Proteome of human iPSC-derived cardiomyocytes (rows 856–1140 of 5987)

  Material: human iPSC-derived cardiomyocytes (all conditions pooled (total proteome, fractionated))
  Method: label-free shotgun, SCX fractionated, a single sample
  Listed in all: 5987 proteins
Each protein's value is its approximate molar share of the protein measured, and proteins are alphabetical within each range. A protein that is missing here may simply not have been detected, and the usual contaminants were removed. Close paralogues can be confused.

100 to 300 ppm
Alpha-aminoadipic semialdehyde synthase, mitochondrial (AASS) [Q9UDR5]; Palmitoyl-protein thioesterase ABHD10, mitochondrial (ABHD10) [Q9NUJ1]; Isobutyryl-CoA dehydrogenase, mitochondrial (ACAD8) [Q9UKU7]; Acyl-coenzyme A thioesterase 9, mitochondrial (ACOT9) [Q9Y305]; Long-chain-fatty-acid--CoA ligase 1 (ACSL1) [P33121]; Acylglycerol kinase, mitochondrial (AGK) [Q53H12]; Neuroblast differentiation-associated protein AHNAK (AHNAK) [Q09666]; Aminoacyl tRNA synthase complex-interacting multifunctional protein 1 (AIMP1) [Q12904]; Adenylate kinase 4, mitochondrial (AK4) [P27144]; CD166 antigen (ALCAM) [Q13740]; 4-trimethylaminobutyraldehyde dehydrogenase (ALDH9A1) [P49189]; AP-2 complex subunit beta (AP2B1) [P63010]; Apoptosis inhibitor 5 (API5) [Q9BZZ5]; Adipocyte plasma membrane-associated protein (APMAP) [Q9HDC9]; MICOS complex subunit MIC27 (APOOL) [Q6UXV4]; ADP-ribosylation factor-like protein 3 (ARL3) [P36405]; ADP-ribosylation factor-like protein 8B (ARL8B) [Q9NVJ2]; Actin-related protein 2/3 complex subunit 2 (ARPC2) [O15144]; Actin-related protein 2/3 complex subunit 3 (ARPC3) [O15145]; Actin-related protein 2/3 complex subunit 5-like protein (ARPC5L) [Q9BPX5]; ATPase family AAA domain-containing protein 3A (ATAD3A) [Q9NVI7]; Copper transport protein ATOX1 (ATOX1) [O00244]; Sodium/potassium-transporting ATPase subunit beta-3 (ATP1B3) [P54709]; Plasma membrane calcium-transporting ATPase 4 (ATP2B4) [P23634]; ATP synthase F(1) complex subunit delta, mitochondrial (ATP5F1D) [P30049]; ATPase inhibitor, mitochondrial (ATP5IF1) [Q9UII2]; BAG family molecular chaperone regulator 2 (BAG2) [O95816].
BAG family molecular chaperone regulator 3 (BAG3) [O95817]; 2-oxoisovalerate dehydrogenase subunit alpha, mitochondrial (BCKDHA) [P12694]; 2-oxoisovalerate dehydrogenase subunit beta, mitochondrial (BCKDHB) [P21953]; Bcl-2-like protein 13 (BCL2L13) [Q9BXK5]; Mitotic checkpoint protein BUB3 (BUB3) [O43684]; Caldesmon (CALD1) [Q05682]; Cullin-associated NEDD8-dissociated protein 1 (CAND1) [Q86VP6]; Caprin-1 (CAPRIN1) [Q14444]; CD81 antigen (CD81) [P60033]; Hsp90 co-chaperone Cdc37 (CDC37) [Q16543]; Cell division control protein 42 homolog (CDC42) [P60953]; Cadherin-2 (CDH2) [P19022]; CDP-diacylglycerol--inositol 3-phosphatidyltransferase (CDIPT) [O14735]; Clathrin light chain A (CLTA) [P09496]; UMP-CMP kinase (CMPK1) [P30085]; Cytosolic non-specific dipeptidase (CNDP2) [Q96KP4]; Calponin-2 (CNN2) [Q99439]; Collagen alpha-1(XVIII) chain (COL18A1) [P39060]; Coatomer subunit beta (COPB1) [P53618]; COP9 signalosome complex subunit 8 (COPS8) [Q99627]; Coatomer subunit zeta-1 (COPZ1) [P61923]; Copine-1 (CPNE1) [Q99829]; Casein kinase II subunit alpha (CSNK2A1/CSNK2A3) [P68400]; Cystatin-B (CSTB) [P04080]; Cytochrome c1, heme protein, mitochondrial (CYC1) [P08574]; Aspartate--tRNA ligase, mitochondrial (DARS2) [Q6PI48]; DAZ-associated protein 1 (DAZAP1) [Q96EP5].
Drebrin (DBN1) [Q16643]; L-xylulose reductase (DCXR) [Q7Z4W1]; ATP-dependent RNA helicase DDX3X (DDX3X/DDX3Y) [O00571]; Protein DEK (DEK) [P35659]; ATP-dependent RNA helicase DHX15 (DHX15) [O43143]; Distal membrane-arm assembly complex protein 1 (DMAC1) [Q96GE9]; DnaJ homolog subfamily A member 1 (DNAJA1) [P31689]; DnaJ homolog subfamily A member 2 (DNAJA2) [O60884]; Desmoglein-2 (DSG2) [Q14126]; Dual specificity protein phosphatase 3 (DUSP3) [P51452]; Dynein light chain Tctex-type 1 (DYNLT1) [P63172]; Dysferlin (DYSF) [O75923]; Ethylmalonyl-CoA decarboxylase (ECHDC1) [Q9NTX5]; 116 kDa U5 small nuclear ribonucleoprotein component (EFTUD2) [Q15029]; EH domain-containing protein 1 (EHD1) [Q9H4M9]; Eukaryotic translation initiation factor 1A, X-chromosomal (EIF1AX/EIF1AY) [P47813]; Eukaryotic translation initiation factor 2 subunit 1 (EIF2S1) [P05198]; Eukaryotic translation initiation factor 2 subunit 2 (EIF2S2) [P20042]; Eukaryotic translation initiation factor 2 subunit 3 (EIF2S3/EIF2S3B) [P41091]; Eukaryotic translation initiation factor 3 subunit E (EIF3E) [P60228]; Eukaryotic translation initiation factor 3 subunit I (EIF3I) [Q13347]; Eukaryotic translation initiation factor 3 subunit J (EIF3J) [O75822]; Eukaryotic translation initiation factor 3 subunit L (EIF3L) [Q9Y262]; Eukaryotic translation initiation factor 3 subunit M (EIF3M) [Q7L2H7]; Eukaryotic translation initiation factor 6 (EIF6) [P56537]; Gamma-enolase (ENO2) [P09104]; Bifunctional glutamate/proline--tRNA ligase (EPRS1) [P07814].
Endoplasmic reticulum-Golgi intermediate compartment protein 1 (ERGIC1) [Q969X5]; S-formylglutathione hydrolase (ESD) [P10768]; Electron transfer flavoprotein-ubiquinone oxidoreductase, mitochondrial (ETFDH) [Q16134]; Oxaloacetate tautomerase FAHD2A, mitochondrial (FAHD2A) [Q96GK7]; Protein FAM98B (FAM98B) [Q52LJ0]; Fatty acid synthase (FASN) [P49327]; Farnesyl pyrophosphate synthase (FDPS) [P14324]; NADPH:adrenodoxin oxidoreductase, mitochondrial (FDXR) [P22570]; Peptidyl-prolyl cis-trans isomerase FKBP9 (FKBP9) [O95302]; Fibronectin (FN1) [P02751]; Far upstream element-binding protein 1 (FUBP1) [Q96AE4]; RNA-binding protein FUS (FUS) [P35637]; Frataxin, mitochondrial (FXN) [Q16595]; Ras GTPase-activating protein-binding protein 1 (G3BP1) [Q13283]; Golgi-associated RAB2 interactor protein 3 (GARIN3) [Q8TC56]; Glutaryl-CoA dehydrogenase, mitochondrial (GCDH) [Q92947]; Elongation factor G, mitochondrial (GFM1) [Q96RP9]; Gamma-glutamylcyclotransferase (GGCT) [O75223]; Growth hormone-inducible transmembrane protein (GHITM) [Q9H3K2]; Glutaredoxin-3 (GLRX3) [O76003]; Glutaminase kidney isoform, mitochondrial (GLS) [O94925]; N-acetylglucosamine-6-sulfatase (GNS) [P15586]; GrpE protein homolog 1, mitochondrial (GRPEL1) [Q9HAV7]; Glutathione reductase, mitochondrial (GSR) [P00390]; General transcription factor II-I (GTF2I) [P78347]; Glycogen [starch] synthase, muscle (GYS1) [P13807]; Holocytochrome c-type synthase (HCCS) [P53701].
Histone deacetylase 2 (HDAC2) [Q92769]; Hepatoma-derived growth factor-related protein 3 (HDGFL3) [Q9Y3E1]; Haloacid dehalogenase-like hydrolase domain-containing 5 (HDHD5) [Q9BXW7]; Huntingtin-interacting protein 1-related protein (HIP1R) [O75146]; High mobility group nucleosome-binding domain-containing protein 4 (HMGN4) [O00479]; Heterogeneous nuclear ribonucleoprotein H3 (HNRNPH3) [P31942]; Heat shock factor-binding protein 1 (HSBP1) [O75506]; Very-long-chain 3-oxoacyl-CoA reductase (HSD17B12) [Q53GQ0]; Peroxisomal multifunctional enzyme type 2 (HSD17B4) [P51659]; Putative heat shock protein HSP 90-beta 2 (HSP90AB2P) [Q58FF8]; Heat shock protein beta-8 (HSPB8) [Q9UJY1]; Isoleucine--tRNA ligase, cytoplasmic (IARS1) [P41252]; Interferon-induced transmembrane protein 3 (IFITM3) [Q01628]; Importin-5 (IPO5) [O00410]; Importin-7 (IPO7) [O95373]; Importin subunit alpha-1 (KPNA2) [P52292]; Importin subunit alpha-3 (KPNA4) [O00629]; Ragulator complex protein LAMTOR1 (LAMTOR1) [Q6IAA8]; LIM and SH3 domain protein 1 (LASP1) [Q14847]; Mitochondrial proton/calcium exchanger protein (LETM1) [O95202]; LIM domain only protein 7 (LMO7) [Q8WWI1]; Alpha-2-macroglobulin receptor-associated protein (LRPAP1) [P30533]; Leucine-rich repeat-containing protein 47 (LRRC47) [Q8N1G4]; Acyl-protein thioesterase 2 (LYPLA2) [O95372]; Mesencephalic astrocyte-derived neurotrophic factor (MANF) [P55145]; Microtubule-associated protein 1 light chain 3 beta (MAP1LC3B/MAP1LC3B2) [Q9GZQ8]; Microtubule-associated protein (MAP4) [E7EVA0].
Mitogen-activated protein kinase 1 (MAPK1) [P28482]; Methionine--tRNA ligase, cytoplasmic (MARS1) [P56192]; Protein MIX23 (MIX23) [Q4VC31]; Corrinoid adenosyltransferase MMAB (MMAB) [Q96EY8]; Mannose-P-dolichol utilization defect 1 protein (MPDU1) [O75352]; Large ribosomal subunit protein uL13m (MRPL13) [Q9BYD1]; Large ribosomal subunit protein uL16m (MRPL16) [Q9NX20]; Large ribosomal subunit protein uL23m (MRPL23) [Q16540]; Large ribosomal subunit protein mL41 (MRPL41) [Q8IXM3]; Large ribosomal subunit protein mL44 (MRPL44) [Q9H9J2]; Large ribosomal subunit protein uL29m (MRPL47) [Q9HD33]; Large ribosomal subunit protein mL49 (MRPL49) [Q13405]; Large ribosomal subunit protein mL50 (MRPL50) [Q8N5N7]; Small ribosomal subunit protein uS14m (MRPS14) [O60783]; Small ribosomal subunit protein bS16m (MRPS16) [Q9Y3D3]; Small ribosomal subunit protein bS21m (MRPS21) [P82921]; Small ribosomal subunit protein mS35 (MRPS35) [P82673]; Small ribosomal subunit protein uS7m (MRPS7) [Q9Y2R9]; NADH-ubiquinone oxidoreductase chain 5 (MT-ND5) [P03915]; Mitochondrial carrier homolog 1 (MTCH1) [Q9NZJ7]; Protein LYRIC (MTDH) [Q86UE4]; N-acetylneuraminate-9-phosphate synthase (NANS) [Q9NR45]; Alpha-soluble NSF attachment protein (NAPA) [P54920]; NAD(P)H-hydrate epimerase (NAXE) [Q8NCW5]; NADH dehydrogenase [ubiquinone] 1 alpha subcomplex assembly factor 4 (NDUFAF4) [Q9P032]; NADH dehydrogenase [ubiquinone] 1 subunit C1, mitochondrial (NDUFC1) [O43677]; Neudesin (NENF) [Q9UMX5].
NFU1 iron-sulfur cluster scaffold homolog, mitochondrial (NFU1) [Q9UMS0]; Neuroplastin (NPTN) [Q9Y639]; Sterol-4-alpha-carboxylate 3-dehydrogenase, decarboxylating (NSDHL) [Q15738]; Nucleobindin-2 (NUCB2) [P80303]; Nuclear ubiquitous casein and cyclin-dependent kinase substrate 1 (NUCKS1) [Q9H1E3]; Diphosphoinositol polyphosphate phosphohydrolase 2 (NUDT4) [Q9NZJ9]; Obscurin (OBSCN) [Q5VST9]; Polyadenylate-binding protein 2 (PABPN1/BCL2L2) [Q86U42]; Bifunctional phosphoribosylaminoimidazole carboxylase/phosphoribosylaminoimidazole succinocarboxamide synthetase (PAICS) [P22234]; Pterin-4-alpha-carbinolamine dehydratase (PCBD1) [P61457]; Propionyl-CoA carboxylase alpha chain, mitochondrial (PCCA) [P05165]; Propionyl-CoA carboxylase beta chain, mitochondrial (PCCB) [P05166]; 28 kDa heat- and acid-stable phosphoprotein (PDAP1) [Q13442]; Programmed cell death protein 5 (PDCD5) [O14737]; Prefoldin subunit 6 (PFDN6) [O15212]; 14 kDa phosphohistidine phosphatase (PHPT1) [Q9NRX4]; Plastin-3 (PLS3) [P13797]; Mitochondrial-processing peptidase subunit beta (PMPCB) [O75439]; Polymerase delta-interacting protein 2 (POLDIP2) [Q9Y2S7]; Serum paraoxonase/arylesterase 2 (PON2) [Q15165]; Popeye domain-containing protein 1 (POPDC1) [Q8NE79]; Inorganic pyrophosphatase (PPA1) [Q15181]; Inorganic pyrophosphatase 2, mitochondrial (PPA2) [Q9H2U2]; Peptidyl-prolyl cis-trans isomerase C (PPIC) [P45877]; Protein phosphatase 1 regulatory subunit 12B (PPP1R12B) [O60237]; Protein arginine N-methyltransferase 1 (PRMT1) [Q99873]; Pre-mRNA-processing-splicing factor 8 (PRPF8) [Q6P2Q9].
Proteasome subunit alpha type-2 (PSMA2) [P25787]; Proteasome subunit beta type-5 (PSMB5) [P28074]; Proteasome subunit beta type-6 (PSMB6) [P28072]; 26S proteasome regulatory subunit 8 (PSMC5) [P62195]; 26S proteasome non-ATPase regulatory subunit 14 (PSMD14) [O00487]; 26S proteasome non-ATPase regulatory subunit 3 (PSMD3) [O43242]; Proteasome activator complex subunit 2 (PSME2) [Q9UL46]; Small ribosomal subunit protein mS39 (PTCD3) [Q96EY7]; Prothymosin alpha (PTMA) [P06454]; Putative peptidyl-tRNA hydrolase PTRHD1 (PTRHD1) [Q6GMV3]; Pyrroline-5-carboxylate reductase 1, mitochondrial (PYCR1) [P32322]; Glutamine--tRNA ligase (QARS1) [P47897]; Nicotinate-nucleotide pyrophosphorylase [carboxylating] (QPRT) [Q15274]; Ras-related protein Rab-10 (RAB10) [P61026]; Ras-related protein Rab-18 (RAB18) [Q9NP72]; Ras-related protein Rab-5B (RAB5B) [P61020]; Ras-related protein Rab-5C (RAB5C) [P51148]; Ras-related protein Ral-A (RALA) [P11233]; Arginine--tRNA ligase, cytoplasmic (RARS1) [P54136]; RNA-binding protein 14 (RBM14) [Q96PK6]; RNA-binding protein 4 (RBM4) [Q9BWF3]; RNA-binding protein with multiple splicing (RBPMS) [Q93062]; RNA-binding protein with multiple splicing 2 (RBPMS2) [Q6ZRY4]; Radixin (RDX) [P35241]; 2-iminobutanoate/2-iminopropanoate deaminase (RIDA) [P52758]; Ribonuclease inhibitor (RNH1) [P13489]; Replication protein A 14 kDa subunit (RPA3) [P35244].
Large ribosomal subunit protein eL20 (RPL18A) [Q02543]; Large ribosomal subunit protein eL28 (RPL28) [P46779]; Large ribosomal subunit protein eL29 (RPL29) [P47914]; Large ribosomal subunit protein eL42 (RPL36A) [P83881]; Large ribosomal subunit protein eL43 (RPL37A) [P61513]; RuvB-like 2 (RUVBL2) [Q9Y230]; Protein S100-A6 (S100A6) [P06703]; Scaffold attachment factor B1 (SAFB) [Q15424]; Protein SCO1 homolog, mitochondrial (SCO1) [O75880]; Succinate dehydrogenase cytochrome b560 subunit, mitochondrial (SDHC) [Q99643]; Protein SEC13 homolog (SEC13) [P55735]; Protein transport protein Sec61 subunit gamma (SEC61G) [P60059]; Splicing factor 3A subunit 1 (SF3A1) [Q15459]; Splicing factor 3B subunit 2 (SF3B2) [Q13435]; Splicing factor 3B subunit 6 (SF3B6) [Q9Y3B4]; Sideroflexin-3 (SFXN3) [Q9BWM7]; Small glutamine-rich tetratricopeptide repeat-containing protein alpha (SGTA) [O43765]; SH3 domain-binding glutamic acid-rich protein (SH3BGR) [P55822]; Electrogenic aspartate/glutamate antiporter SLC25A13, mitochondrial (SLC25A13) [Q9UJS0]; Solute carrier family 2, facilitated glucose transporter member 1 (SLC2A1) [P11166]; Solute carrier family 2, facilitated glucose transporter member 3 (SLC2A3/SLC2A14) [P11169]; SLC35A4 upstream open reading frame protein (SLC35A4) [L0R6Q1]; Alpha-synuclein (SNCA) [P37840]; Staphylococcal nuclease domain-containing protein 1 (SND1) [Q7KZF4]; U1 small nuclear ribonucleoprotein 70 kDa (SNRNP70) [P08621]; U1 small nuclear ribonucleoprotein A (SNRPA) [P09012]; Sorting nexin-3 (SNX3) [O60493].
Spectrin beta chain, erythrocytic (SPTB) [P11277]; Sorcin (SRI) [P30626]; Translocon-associated protein subunit alpha (SSR1) [P43307]; Serine-threonine kinase receptor-associated protein (STRAP) [Q9Y3F4]; Syntaxin-7 (STX7) [O15400]; SURP and G-patch domain-containing protein 2 (SUGP2) [Q8IX01]; Cytochrome c oxidase assembly protein COX16 homolog, mitochondrial (SYNJ2BP-COX16) [A0A087WYV9]; Synaptopodin-2 (SYNPO2) [Q9UMS6]; Translational activator of cytochrome c oxidase 1 (TACO1) [Q9BSH4]; TATA-binding protein-associated factor 2N (TAF15) [Q92804]; Very-long-chain enoyl-CoA reductase (TECR) [Q9NZ01]; Transcription factor A, mitochondrial (TFAM) [Q00059]; Transferrin receptor protein 1 (TFRC) [P02786]; Mitochondrial import inner membrane translocase subunit TIM44 (TIMM44) [O43615]; Mitochondrial import inner membrane translocase subunit TIM50 (TIMM50) [Q3ZCQ8]; Mitochondrial import inner membrane translocase subunit Tim9 (TIMM9) [Q9Y5J7]; Transmembrane emp24 domain-containing protein 9 (TMED9) [Q9BVK6]; Transmembrane protein 65 (TMEM65) [Q6PI78]; Lamina-associated polypeptide 2, isoform alpha (TMPO) [P42166]; Transportin-1 (TNPO1) [Q92973]; Mitochondrial import receptor subunit TOM20 homolog (TOMM20) [Q15388]; DNA topoisomerase 3-beta-1 (TOP3B) [O95985]; Tumor protein p53-inducible protein 11 (TP53I11) [E9PIK4]; Quinone oxidoreductase PIG3 (TP53I3) [Q53FA7]; Tumor protein D54 (TPD52L2) [O43399]; tRNA methyltransferase 10 homolog C (TRMT10C) [Q7L0Y3]; Elongation factor Ts, mitochondrial (TSFM) [P43897].
Teashirt homolog 1 (TSHZ1) [Q6ZSZ6]; Thiosulfate sulfurtransferase (TST) [Q16762]; Thiosulfate:glutathione sulfurtransferase (TSTD1) [Q8NFU3]; Tubulin alpha-1A chain (TUBA1A) [Q71U36]; Tubulin beta-8 chain (TUBB8) [Q3ZCM7]; Thioredoxin, mitochondrial (TXN2) [Q99757]; Thioredoxin domain-containing protein 17 (TXNDC17) [Q9BRA2]; Thioredoxin domain-containing protein 5 (TXNDC5) [Q8NBS9]; Thioredoxin-like protein 1 (TXNL1) [O43396]; Ubiquitin-associated protein 2-like (UBAP2L) [Q14157]; Putative ubiquitin-conjugating enzyme E2 N-like (UBE2NL) [Q5JXB2]; UDP-glucose:glycoprotein glucosyltransferase 1 (UGGT1) [Q9NYU2]; Ubiquitin carboxyl-terminal hydrolase 14 (USP14) [P54578]; Ubiquitin carboxyl-terminal hydrolase 5 (USP5) [P45974]; Tyrosine--tRNA ligase, cytoplasmic (YARS1) [P54577].